Gallus gallus ADPGK, Uncharacterized protein [F1NGR5]

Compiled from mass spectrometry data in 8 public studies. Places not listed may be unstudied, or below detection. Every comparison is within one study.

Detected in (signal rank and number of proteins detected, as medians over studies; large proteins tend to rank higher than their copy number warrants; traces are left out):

• chondrogenic micromass culture | no. 1400 of 5900 (1 study)
• midbrain | no. 2000 of 5800 (1 study)
• bursa of Fabricius (Gallus gallus with Reticuloendotheliosis virus) | no. 2100 of 5600 (1 study)
• DT40 cells | no. 2100 of 5100 (2 studies, 1500 to 2800)
• brain | no. 2400 of 6300 (1 study)
• liver | no. 3000 of 5300 (1 study)

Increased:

• chondrogenic micromass cultures from chicken embryonic limb bud chondroprogenitor cells | day 15 vs day 1 of chondrogenic culture | 2.4x (n=3)
• chondrogenic micromass cultures from chicken embryonic limb bud chondroprogenitor cells | day 6 vs day 1 of chondrogenic culture | 2.4x (n=3)

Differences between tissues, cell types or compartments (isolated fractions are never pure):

• Gallus gallus embryo cells | migrasomes (collagen) vs cell body | 4.1x higher (n=3)
• Gallus gallus embryo cells | migrasomes (trypsin) vs cell body | 3.5x higher (n=2)